**Negative-mode lipids in long-stored dried blood spots from older non-diabetic men**

Dried blood spots from fasted older men with normal metabolic profiles were kept at room temperature for about 15 years, then extracted and analysed by reversed-phase LC-MS in negative ion mode. This mode favours phosphatidylethanolamines, phosphatidylinositols and ceramides. Whole blood on the card includes red-cell membranes as well as plasma.

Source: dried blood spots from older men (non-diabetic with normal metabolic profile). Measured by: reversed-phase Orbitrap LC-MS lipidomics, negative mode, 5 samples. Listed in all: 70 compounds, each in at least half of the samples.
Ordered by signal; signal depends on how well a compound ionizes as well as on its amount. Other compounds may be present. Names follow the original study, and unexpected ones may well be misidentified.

PE P-18:0/20:4; PE 16:0/18:1; PE 18:2/20:4; PE P-18:0/22:6; Cer 18:1;O2/24:1; PI 18:0_18:2; PE 18:0/20:4; Cer 18:1;O2/24:0; PE P-18:1/20:4; PE P-16:0/20:4; LPE 18:1; PE 16:0/20:4; PE 18:0_18:2 or PE 18:1_18:1; LPE 18:0; PE P-18:0/22:4; LPE 20:4; PE 18:0/18:1; PE 18:1/18:2.
LPE 16:0; PE 16:0/20:5; Cer 18:1;O2/16:0; Cer 18:1;O2/22:0; PE 16:0/18:2; PE P-18:0/18:1; PE P-18:0/18:2; PE 16:0/22:4; PI 18:0_20:4; LPE 18:2; PE P-16:0/22:6; PE 16:0/22:6; PE 16:0_18:3 or PE 16:1_18:2; Cer 18:1;O2/23:0; PE P-18:1/22:6; PE 16:0_18:0; PE 18:0/20:3; LPE 22:4.
PE P-16:0/18:2; Cer 18:2;O2/22:0; Cer 18:1;O2/18:0 or Cer 16:1;O2/20:0; PE P-20:0/20:4; Cer 18:1;O2/26:0; PE 18:0/22:6; LPE 20:3; Cer 18:1;O2/26:1; PI 16:1_18:1 or PI 16:0_18:2; PI 16:0_20:4; GalCer 18:1;O2/22:0; Cer 18:1;O2/20:0; GalCer 18:1;O2/16:0; GalCer 18:1;O2/24:0; PI 18:0_20:3; PI 18:1_20:4; PE P-16:0/20:5; GalCer 18:1;O2/24:1.
PI 18:0_18:1; PI 16:0_18:1; PE P-20:0/18:2; Cer 16:1;O2/23:0; PI 16:0_20:3 or PI 18:1_18:2; PE 16:0/16:1; Cer 18:2;O2/16:0; PS 18:1_20:4; PI 18:0_22:6; PI 16:0_16:0; PE P-20:0/22:6; PI 18:1_18:2; PI 17:0_20:4; PI 16:0_22:6; PI 16:0_16:1; PI 17:0_18:2.

Arachidonate- and docosahexaenoate-containing ether-linked PE (plasmalogens) and diacyl PE lead the list, together with very-long-chain ceramides such as Cer 18:1;O2/24:1 and 24:0. Red-cell membranes are rich in ethanolamine plasmalogens, which likely contributes to their prominence.